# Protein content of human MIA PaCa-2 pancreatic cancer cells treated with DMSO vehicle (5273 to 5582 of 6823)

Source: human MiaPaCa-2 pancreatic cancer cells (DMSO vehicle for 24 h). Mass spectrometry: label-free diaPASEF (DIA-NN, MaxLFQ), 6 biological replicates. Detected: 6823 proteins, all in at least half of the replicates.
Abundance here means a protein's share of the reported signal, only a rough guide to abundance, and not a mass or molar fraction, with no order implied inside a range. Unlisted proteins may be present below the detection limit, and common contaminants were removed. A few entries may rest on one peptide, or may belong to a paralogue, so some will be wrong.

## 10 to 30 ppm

| gene name | accession | name |
| --- | --- | --- |
| ACP6 | Q9NPH0 | Lysophosphatidic acid phosphatase type 6 |
| ACTR6 | Q9GZN1 | Actin-related protein 6 |
| AEBP2 | Q6ZN18 | Zinc finger protein AEBP2 |
| AFG1L | Q8WV93 | AFG1-like ATPase |
| AKAP11 | Q9UKA4 | A-kinase anchor protein 11 |
| AKTIP | Q9H8T0 | AKT-interacting protein |
| ALDH1L1/ALDH1L2 | O75891 | Cytosolic 10-formyltetrahydrofolate dehydrogenase |
| AP3S2 | P59780 | AP-3 complex subunit sigma-2 |
| APBB2 | Q92870 | Amyloid beta precursor protein binding family B member 2 |
| ARFGEF1 | Q9Y6D6 | Brefeldin A-inhibited guanine nucleotide-exchange protein 1 |
| ARID4B | Q4LE39 | AT-rich interactive domain-containing protein 4B |
| ARMCX2 | Q7L311 | Armadillo repeat-containing X-linked protein 2 |
| ATF6 | P18850 | Cyclic AMP-dependent transcription factor ATF-6 alpha |
| ATG14 | Q6ZNE5 | Beclin 1-associated autophagy-related key regulator |
| ATP11C | Q8NB49 | Phospholipid-transporting ATPase IG |
| ATP13A3 | Q9H7F0 | Polyamine-transporting ATPase 13A3 |
| ATP5IF1 | Q9UII2 | ATPase inhibitor, mitochondrial |
| ATR | Q13535 | Serine/threonine-protein kinase ATR |
| ATRIP | Q8WXE1 | ATR-interacting protein |
| BAP1 | Q92560 | Ubiquitin carboxyl-terminal hydrolase BAP1 |
| BIRC2 | Q13490 | Baculoviral IAP repeat-containing protein 2 |
| BLTP3B | A0JNW5 | Bridge-like lipid transfer protein family member 3B |
| BORCS6 | Q96GS4 | BLOC-1-related complex subunit 6 |
| BRPF3 | Q9ULD4 | Bromodomain and PHD finger-containing protein 3 |
| C1GALT1 | Q9NS00 | Glycoprotein-N-acetylgalactosamine 3-beta-galactosyltransferase 1 |
| C2orf69 | Q8N8R5 | Mitochondrial protein C2orf69 |
| C3orf38 | Q5JPI3 | Uncharacterized protein C3orf38 |
| C6orf47 | O95873 | Uncharacterized protein C6orf47 |
| CAMKK2 | Q96RR4 | Calcium/calmodulin-dependent protein kinase kinase 2 |
| CBX4 | O00257 | E3 SUMO-protein ligase CBX4 |
| CCDC117 | Q8IWD4 | Coiled-coil domain-containing protein 117 |
| CCDC127 | Q96BQ5 | Coiled-coil domain-containing protein 127 |
| CD99 | P14209 | CD99 antigen |
| CDK5RAP1 | Q96SZ6 | Mitochondrial tRNA methylthiotransferase CDK5RAP1 |
| CDYL | Q9Y232 | Chromodomain Y-like protein |
| CENPQ | Q7L2Z9 | Centromere protein Q |
| CEP55 | Q53EZ4 | Centrosomal protein of 55 kDa |
| CHCHD1 | Q96BP2 | Small ribosomal subunit protein mS37 |
| CHD8 | Q9HCK8 | Chromodomain-helicase-DNA-binding protein 8 |
| CHST14 | Q8NCH0 | Carbohydrate sulfotransferase 14 |
| CIZ1 | Q9ULV3 | Cip1-interacting zinc finger protein |
| CKAP2 | Q8WWK9 | Cytoskeleton-associated protein 2 |
| CKS1B | P61024 | Cyclin-dependent kinases regulatory subunit 1 |
| CLEC2B | Q92478 | C-type lectin domain family 2 member B |
| CMTR2 | Q8IYT2 | Cap-specific mRNA (nucleoside-2'-O-)-methyltransferase 2 |
| CNOT8 | Q9UFF9 | CCR4-NOT transcription complex subunit 8 |
| CNTNAP1 | P78357 | Contactin-associated protein 1 |
| COA1 | Q9GZY4 | Cytochrome c oxidase assembly factor 1 homolog |
| COL7A1 | Q02388 | Collagen alpha-1(VII) chain |
| COMMD1 | Q8N668 | COMM domain-containing protein 1 |
| COQ10B | Q9H8M1 | Coenzyme Q-binding protein COQ10 homolog B, mitochondrial |
| COQ8B | Q96D53 | Atypical kinase COQ8B, mitochondrial |
| COX11 | Q9Y6N1 | Cytochrome c oxidase assembly protein COX11, mitochondrial |
| COX18 | Q8N8Q8 | Cytochrome c oxidase assembly protein COX18, mitochondrial |
| CPNE7 | Q9UBL6 | Copine-7 |
| CTDSPL2 | Q05D32 | CTD small phosphatase-like protein 2 |
| CYTH1 | Q15438 | Cytohesin-1 |
| DCP1B | Q8IZD4 | mRNA-decapping enzyme 1B |
| DDX59 | Q5T1V6 | Probable ATP-dependent RNA helicase DDX59 |
| DENND1A | Q8TEH3 | DENN domain-containing protein 1A |
| DFFB | O76075 | DNA fragmentation factor subunit beta |
| DNAJC21 | Q5F1R6 | DnaJ homolog subfamily C member 21 |
| DOHH | Q9BU89 | Deoxyhypusine hydroxylase |
| DPY19L1 | Q2PZI1 | Protein C-mannosyl-transferase DPY19L1 |
| DPY19L4 | Q7Z388 | Probable C-mannosyltransferase DPY19L4 |
| DRAM2 | Q6UX65 | DNA damage-regulated autophagy modulator protein 2 |
| DSN1 | Q9H410 | Kinetochore-associated protein DSN1 homolog |
| DTNBP1 | Q96EV8 | Dysbindin |
| DTX3L | Q8TDB6 | E3 ubiquitin-protein ligase DTX3L |
| DYRK1A | Q13627 | Dual specificity tyrosine-phosphorylation-regulated kinase 1A |
| EAF1 | Q96JC9 | ELL-associated factor 1 |
| ECT2 | Q9H8V3 | Protein ECT2 |
| EDC3 | Q96F86 | Enhancer of mRNA-decapping protein 3 |
| EDEM2 | Q9BV94 | ER degradation-enhancing alpha-mannosidase-like protein 2 |
| EEF1AKMT1 | Q8WVE0 | EEF1A lysine methyltransferase 1 |
| EIF4ENIF1 | Q9NRA8 | Eukaryotic translation initiation factor 4E transporter |
| ELAC1 | Q9H777 | Zinc phosphodiesterase ELAC protein 1 |
| ELF1 | P32519 | ETS-related transcription factor Elf-1 |
| EPB41L5 | Q9HCM4 | Band 4.1-like protein 5 |
| EPHB2 | P29323 | Ephrin type-B receptor 2 |
| EPHB4 | P54760 | Ephrin type-B receptor 4 |
| ERCC1 | P07992 | DNA excision repair protein ERCC-1 |
| ERCC4 | Q92889 | DNA repair endonuclease XPF |
| ESS2 | Q96DF8 | Splicing factor ESS-2 homolog |
| EXT2 | Q93063 | Exostosin-2 |
| EXTL2 | Q9UBQ6 | Exostosin-like 2 |
| F2R | P25116 | Proteinase-activated receptor 1 |
| FADD | Q13158 | FAS-associated death domain protein |
| FAM8A1 | Q9UBU6 | Protein FAM8A1 |
| FARP1 | Q9Y4F1 | FERM, ARHGEF and pleckstrin domain-containing protein 1 |
| FBXL6 | Q8N531 | F-box/LRR-repeat protein 6 |
| FBXO11 | Q86XK2 | F-box only protein 11 |
| FBXO28 | Q9NVF7 | F-box only protein 28 |
| FBXO38 | Q6PIJ6 | F-box only protein 38 |
| FBXO4 | Q9UKT5 | F-box only protein 4 |
| FGFR1OP2 | Q9NVK5 | FGFR1 oncogene partner 2 |
| FHL1 | Q13642 | Four and a half LIM domains protein 1 |
| FHL3 | Q13643 | Four and a half LIM domains protein 3 |
| FIG4 | Q92562 | Polyphosphoinositide phosphatase |
| FKRP | Q9H9S5 | Ribitol 5-phosphate transferase FKRP |
| FPGT | O14772 | Fucose-1-phosphate guanylyltransferase |
| FUCA2 | Q9BTY2 | Plasma alpha-L-fucosidase |
| GCAT | O75600 | 2-amino-3-ketobutyrate coenzyme A ligase, mitochondrial |
| GGA2 | Q9UJY4 | ADP-ribosylation factor-binding protein GGA2 |
| GID4 | Q8IVV7 | Glucose-induced degradation protein 4 homolog |
| GINS3 | Q9BRX5 | DNA replication complex GINS protein PSF3 |
| GIT2 | Q14161 | ARF GTPase-activating protein GIT2 |
| GON4L | Q3T8J9 | GON-4-like protein |
| GORASP1 | Q9BQQ3 | Golgi reassembly-stacking protein 1 |
| GPRIN1 | Q7Z2K8 | G protein-regulated inducer of neurite outgrowth 1 |
| GSTCD | Q8NEC7 | Glutathione S-transferase C-terminal domain-containing protein |
| HAUS4 | Q9H6D7 | HAUS augmin-like complex subunit 4 |
| HEATR6 | Q6AI08 | HEAT repeat-containing protein 6 |
| HERC2 | O95714 | E3 ubiquitin-protein ligase HERC2 |
| HIP1R | O75146 | Huntingtin-interacting protein 1-related protein |
| HJURP | Q8NCD3 | Holliday junction recognition protein |
| HOXB9 | P17482 | Homeobox protein Hox-B9 |
| HYCC1 | Q9BYI3 | Hyccin |
| IFT56 | A0AVF1 | Intraflagellar transport protein 56 |
| IL13RA1 | P78552 | Interleukin-13 receptor subunit alpha-1 |
| INCENP | Q9NQS7 | Inner centromere protein |
| ISCA2 | Q86U28 | Iron-sulfur cluster assembly 2 homolog, mitochondrial |
| ITPK1 | Q13572 | Inositol-tetrakisphosphate 1-kinase |
| JPT2 | Q9H910 | Jupiter microtubule associated homolog 2 |
| JUND | P17535 | Transcription factor JunD |
| KAT8 | Q9H7Z6 | Histone acetyltransferase KAT8 |
| KCTD10 | Q9H3F6 | BTB/POZ domain-containing adapter for CUL3-mediated RhoA degradation protein 3 |
| KCTD9 | Q7L273 | BTB/POZ domain-containing protein KCTD9 |
| KDELR2 | P33947 | ER lumen protein-retaining receptor 2 |
| KDM1B | Q8NB78 | Lysine-specific histone demethylase 2 |
| KPNA7 | A9QM74 | Importin subunit alpha-8 |
| LARP6 | Q9BRS8 | La-related protein 6 |
| LIG1 | P18858 | DNA ligase 1 |
| LIMD1 | Q9UGP4 | LIM domain-containing protein 1 |
| LLGL1 | Q15334 | Lethal(2) giant larvae protein homolog 1 |
| LRP1 | Q07954 | Prolow-density lipoprotein receptor-related protein 1 |
| MAGED1 | Q9Y5V3 | Melanoma-associated antigen D1 |
| MAP2K7 | O14733 | Dual specificity mitogen-activated protein kinase kinase 7 |
| MAPT | P10636 | Microtubule-associated protein tau |
| MAU2 | Q9Y6X3 | MAU2 chromatid cohesion factor homolog |
| MBIP | Q9NS73 | MAP3K12-binding inhibitory protein 1 |
| MCUB | Q9NWR8 | Calcium uniporter regulatory subunit MCUb, mitochondrial |
| METTL8 | Q9H825 | tRNA N(3)-cytidine methyltransferase METTL8, mitochondrial |
| MGA | Q8IWI9 | MAX gene-associated protein |
| MGAT5 | Q09328 | Alpha-1,6-mannosylglycoprotein 6-beta-N-acetylglucosaminyltransferase A |
| MICAL1 | Q8TDZ2 | [F-actin]-monooxygenase MICAL1 |
| MKRN1 | Q9UHC7 | E3 ubiquitin-protein ligase makorin-1 |
| MOCS2 | O96007 | Molybdopterin synthase catalytic subunit |
| MOCS3 | O95396 | Adenylyltransferase and sulfurtransferase MOCS3 |
| MORF4L1 | Q9UBU8 | Mortality factor 4-like protein 1 |
| MRPS14 | O60783 | Small ribosomal subunit protein uS14m |
| MRTFA | Q969V6 | Myocardin-related transcription factor A |
| MSL2 | Q9HCI7 | E3 ubiquitin-protein ligase MSL2 |
| MTCL2 | O94964 | Microtubule cross-linking factor 2 |
| MTFMT | Q96DP5 | Methionyl-tRNA formyltransferase, mitochondrial |
| MTFR1 | Q15390 | Mitochondrial fission regulator 1 |
| MTIF3 | Q9H2K0 | Translation initiation factor IF-3, mitochondrial |
| MTMR9 | Q96QG7 | Myotubularin-related protein 9 |
| MTRR | Q9UBK8 | Methionine synthase reductase |
| MYCBP2 | O75592 | E3 ubiquitin-protein ligase MYCBP2 |
| MYD88 | Q99836 | Myeloid differentiation primary response protein MyD88 |
| NAF1 | Q96HR8 | H/ACA ribonucleoprotein complex non-core subunit NAF1 |
| NAPRT | Q6XQN6 | Nicotinate phosphoribosyltransferase |
| NDRG4 | Q9ULP0 | Protein NDRG4 |
| NDUFB1 | O75438 | NADH dehydrogenase [ubiquinone] 1 beta subcomplex subunit 1 |
| NFIX | Q14938 | Nuclear factor 1 X-type |
| NFYA | P23511 | Nuclear transcription factor Y subunit alpha |
| NME7 | Q9Y5B8 | Nucleoside diphosphate kinase homolog 7 |
| NR2F2 | P24468 | COUP transcription factor 2 |
| NSD1 | Q96L73 | Histone-lysine N-methyltransferase, H3 lysine-36 specific |
| NUBPL | Q8TB37 | Iron-sulfur cluster transfer protein NUBPL |
| NUDT8 | Q8WV74 | Mitochondrial coenzyme A diphosphatase NUDT8 |
| ORAI1 | Q96D31 | Calcium release-activated calcium channel protein 1 |
| PARD6B | Q9BYG5 | Partitioning defective 6 homolog beta |
| PDCD2 | Q16342 | Programmed cell death protein 2 |
| PDE6D | O43924 | Retinal rod rhodopsin-sensitive cGMP 3',5'-cyclic phosphodiesterase subunit delta |
| PDP1 | Q9P0J1 | [Pyruvate dehydrogenase [acetyl-transferring]]-phosphatase 1, mitochondrial |
| PDP2 | Q9P2J9 | [Pyruvate dehydrogenase [acetyl-transferring]]-phosphatase 2, mitochondrial |
| PEA15 | Q15121 | Astrocytic phosphoprotein PEA-15 |
| PHACTR4 | Q8IZ21 | Phosphatase and actin regulator 4 |
| PHC3 | Q8NDX5 | Polyhomeotic-like protein 3 |
| PIK3CA | P42336 | Phosphatidylinositol 4,5-bisphosphate 3-kinase catalytic subunit alpha isoform |
| PIK3R2 | O00459 | Phosphatidylinositol 3-kinase regulatory subunit beta |
| PIP5K1A | Q99755 | Phosphatidylinositol 4-phosphate 5-kinase type-1 alpha |
| PLA2G7 | Q13093 | Platelet-activating factor acetylhydrolase |
| PLXNA2/PLXNA1 | O75051 | Plexin-A2 |
| PMS1 | P54277 | PMS1 protein homolog 1 |
| POGK | Q9P215 | Pogo transposable element with KRAB domain |
| POLB | P06746 | DNA polymerase beta |
| POLR2I | P36954 | DNA-directed RNA polymerase II subunit RPB9 |
| POLR3G | O15318 | DNA-directed RNA polymerase III subunit RPC7 |
| PPP1R11 | O60927 | E3 ubiquitin-protein ligase PPP1R11 |
| PPT2 | Q9UMR5 | Lysosomal thioesterase PPT2 |
| PRDM10 | Q9NQV6 | PR domain zinc finger protein 10 |
| PRKAR1B | P31321 | cAMP-dependent protein kinase type I-beta regulatory subunit |
| PRKCZ | Q05513 | Protein kinase C zeta type |
| PRKD2 | Q9BZL6 | Serine/threonine-protein kinase D2 |
| PRPF18 | Q99633 | Pre-mRNA-splicing factor 18 |
| PTGFRN | Q9P2B2 | Prostaglandin F2 receptor negative regulator |
| PTPRJ | Q12913 | Receptor-type tyrosine-protein phosphatase eta |
| PTRHD1 | Q6GMV3 | Putative peptidyl-tRNA hydrolase PTRHD1 |
| RAB11FIP5 | Q9BXF6 | Rab11 family-interacting protein 5 |
| RAB27A | P51159 | Ras-related protein Rab-27A |
| RAD9A | Q99638 | Cell cycle checkpoint control protein RAD9A |
| RAI1 | Q7Z5J4 | Retinoic acid-induced protein 1 |
| RAPGEF6 | Q8TEU7 | Rap guanine nucleotide exchange factor 6 |
| RASA2 | Q15283 | Ras GTPase-activating protein 2 |
| RASA3 | Q14644 | Ras GTPase-activating protein 3 |
| RASAL2 | Q9UJF2 | Ras GTPase-activating protein nGAP |
| RAVER2 | Q9HCJ3 | Ribonucleoprotein PTB-binding 2 |
| RBBP9 | O75884 | Serine hydrolase RBBP9 |
| RCE1 | Q9Y256 | CAAX prenyl protease 2 |
| RSRC1 | Q96IZ7 | Serine/Arginine-related protein 53 |
| RWDD2B | P57060 | RWD domain-containing protein 2B |
| SACS | Q9NZJ4 | Sacsin |
| SAMD1 | Q6SPF0 | Sterile alpha motif domain-containing protein 1 |
| SAMD4B | Q5PRF9 | Protein Smaug homolog 2 |
| SAPCD2 | Q86UD0 | Suppressor APC domain-containing protein 2 |
| SDR39U1 | Q9NRG7 | Epimerase family protein SDR39U1 |
| SEC61A2 | Q9H9S3 | Protein transport protein Sec61 subunit alpha isoform 2 |
| SELENOH | Q8IZQ5 | Selenoprotein H |
| SELENOS | Q9BQE4 | Selenoprotein S |
| SEMA4C | Q9C0C4 | Semaphorin-4C |
| SERF2 | P84101 | Small EDRK-rich factor 2 |
| SERPING1 | P05155 | Plasma protease C1 inhibitor |
| SFR1 | Q86XK3 | Swi5-dependent recombination DNA repair protein 1 homolog |
| SH3BP4 | Q9P0V3 | SH3 domain-binding protein 4 |
| SH3D19 | Q5HYK7 | SH3 domain-containing protein 19 |
| SLC25A25 | Q6KCM7 | Mitochondrial adenyl nucleotide antiporter SLC25A25 |
| SLC25A29 | Q8N8R3 | Mitochondrial basic amino acids transporter |
| SLC25A46 | Q96AG3 | Mitochondrial outer membrane protein SLC25A46 |
| SLC26A2 | P50443 | Sulfate transporter |
| SMAD2 | Q15796 | Mothers against decapentaplegic homolog 2 |
| SMARCB1 | Q12824 | SWI/SNF-related matrix-associated actin-dependent regulator of chromatin subfamily B member 1 |
| SMC6 | Q96SB8 | Structural maintenance of chromosomes protein 6 |
| SMPD2 | O60906 | Sphingomyelin phosphodiesterase 2 |
| SPIN4/SPIN1 | Q56A73 | Spindlin-4 |
| SPOP | O43791 | Speckle-type POZ protein |
| SPPL2B | Q8TCT7 | Signal peptide peptidase-like 2B |
| STAT2 | P52630 | Signal transducer and activator of transcription 2 |
| STK39 | Q9UEW8 | STE20/SPS1-related proline-alanine-rich protein kinase |
| SUOX | P51687 | Sulfite oxidase, mitochondrial |
| SUPT3H | O75486 | Transcription initiation protein SPT3 homolog |
| SYNE3 | Q6ZMZ3 | Nesprin-3 |
| SYNJ1 | O43426 | Synaptojanin-1 |
| SYNJ2 | O15056 | Synaptojanin-2 |
| SYP | P08247 | Synaptophysin |
| TADA1 | Q96BN2 | Transcriptional adapter 1 |
| TAF1C | Q15572 | TATA box-binding protein-associated factor RNA polymerase I subunit C |
| TAF4 | O00268 | Transcription initiation factor TFIID subunit 4 |
| TAF5L | O75529 | TAF5-like RNA polymerase II p300/CBP-associated factor-associated factor 65 kDa subunit 5L |
| TAOK2 | Q9UL54 | Serine/threonine-protein kinase TAO2 |
| TBC1D4 | O60343 | TBC1 domain family member 4 |
| TCP11L1 | Q9NUJ3 | T-complex protein 11-like protein 1 |
| TDG | Q13569 | G/T mismatch-specific thymine DNA glycosylase |
| TDRD3 | Q9H7E2 | Tudor domain-containing protein 3 |
| TEX2 | Q8IWB9 | Testis-expressed protein 2 |
| TGFB1 | P01137 | Transforming growth factor beta-1 proprotein |
| THAP11 | Q96EK4 | THAP domain-containing protein 11 |
| THAP12 | O43422 | 52 kDa repressor of the inhibitor of the protein kinase |
| TIMP2 | P16035 | Metalloproteinase inhibitor 2 |
| TLK2 | Q86UE8 | Serine/threonine-protein kinase tousled-like 2 |
| TMEM248 | Q9NWD8 | Transmembrane protein 248 |
| TMEM38A | Q9H6F2 | Trimeric intracellular cation channel type A |
| TMEM63A | O94886 | Mechanosensitive cation channel TMEM63A |
| TMEM69 | Q5SWH9 | Transmembrane protein 69 |
| TMPPE | Q6ZT21 | Transmembrane protein with metallophosphoesterase domain |
| TNIP1 | Q15025 | TNFAIP3-interacting protein 1 |
| TOP3A | Q13472 | DNA topoisomerase 3-alpha |
| TOP3B/TOP3A | O95985 | DNA topoisomerase 3-beta-1 |
| TRIB3 | Q96RU7 | Tribbles homolog 3 |
| TRIM24 | O15164 | Transcription intermediary factor 1-alpha |
| TRIM3 | O75382 | Tripartite motif-containing protein 3 |
| TRNAU1AP | Q9NX07 | tRNA selenocysteine 1-associated protein 1 |
| TSC1 | Q92574 | Hamartin |
| TSC22D4 | Q9Y3Q8 | TSC22 domain family protein 4 |
| TSPAN9 | O75954 | Tetraspanin-9 |
| TSPYL1 | Q9H0U9 | Testis-specific Y-encoded-like protein 1 |
| TSR3 | Q9UJK0 | 18S rRNA aminocarboxypropyltransferase |
| TTC13 | Q8NBP0 | Tetratricopeptide repeat protein 13 |
| TTC28 | Q96AY4 | Tetratricopeptide repeat protein 28 |
| TTC33 | Q6PID6 | Tetratricopeptide repeat protein 33 |
| TTC38 | Q5R3I4 | Tetratricopeptide repeat protein 38 |
| TTI2 | Q6NXR4 | TELO2-interacting protein 2 |
| TUBB2B | Q9BVA1 | Tubulin beta-2B chain |
| TUBGCP5 | Q96RT8 | Gamma-tubulin complex component 5 |
| TUT1 | Q9H6E5 | Speckle targeted PIP5K1A-regulated poly(A) polymerase |
| TVP23C/TVP23B | Q96ET8 | Golgi apparatus membrane protein TVP23 homolog C |
| UBE2S | Q16763 | Ubiquitin-conjugating enzyme E2 S |
| UBR7 | Q8N806 | Putative E3 ubiquitin-protein ligase UBR7 |
| UNC119 | Q13432 | Protein unc-119 homolog A |
| UQCC5 | Q8WVI0 | Ubiquinol-cytochrome c reductase complex assembly factor 5 |
| UTP23 | Q9BRU9 | rRNA-processing protein UTP23 homolog |
| VPS13B | Q7Z7G8 | Intermembrane lipid transfer protein VPS13B |
| VPS37A | Q8NEZ2 | Vacuolar protein sorting-associated protein 37A |
| WDR35 | Q9P2L0 | WD repeat-containing protein 35 |
| WDR37 | Q9Y2I8 | WD repeat-containing protein 37 |
| WDR62 | O43379 | WD repeat-containing protein 62 |
| WRN | Q14191 | Bifunctional 3'-5' exonuclease/ATP-dependent helicase WRN |
| XYLB | O75191 | Xylulose kinase |
| YPEL5 | P62699 | Protein yippee-like 5 |
| ZCCHC10 | Q8TBK6 | Zinc finger CCHC domain-containing protein 10 |
| ZCCHC3 | Q9NUD5 | Zinc finger CCHC domain-containing protein 3 |
| ZDHHC9 | Q9Y397 | Palmitoyltransferase ZDHHC9 |
| ZFAND1 | Q8TCF1 | AN1-type zinc finger protein 1 |
| ZFY/ZFX | P08048 | Zinc finger Y-chromosomal protein |
| ZNF143 | P52747 | Zinc finger protein 143 |
| ZNF318 | Q5VUA4 | Zinc finger protein 318 |
| ZNF830 | Q96NB3 | Zinc finger protein 830 |
| ZYG11B | Q9C0D3 | Protein zyg-11 homolog B |